Title: recA Protein RecA, Mycolicibacterium smegmatis [Q59560]

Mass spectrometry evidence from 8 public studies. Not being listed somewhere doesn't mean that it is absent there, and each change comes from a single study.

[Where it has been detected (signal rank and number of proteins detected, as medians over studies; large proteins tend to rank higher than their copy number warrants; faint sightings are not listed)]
cultured cells  no. 520 of 2800 (7 studies, 63 to 1400)

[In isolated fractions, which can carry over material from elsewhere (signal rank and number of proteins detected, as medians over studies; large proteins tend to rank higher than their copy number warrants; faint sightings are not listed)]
cultured cells, ribosomes  no. 130 of 3100 (1 study)
cultured cells, soluble fraction  no. 310 of 1600 (1 study)

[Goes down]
altRP complement vs ΔaltRP mutant, both zinc-limited, in Mycolicibacterium smegmatis mc2155 altRP deletion mutant complemented with altRP in trans cultures vs Mycolicibacterium smegmatis mc2155 altRP operon deletion mutant cultures: 3.4-fold (n=3)
nagA deletion vs wild type, in soluble protein fraction of Mycobacterium smegmatis mc2155 cells grown in 7H9 medium: 4.1-fold (n=3)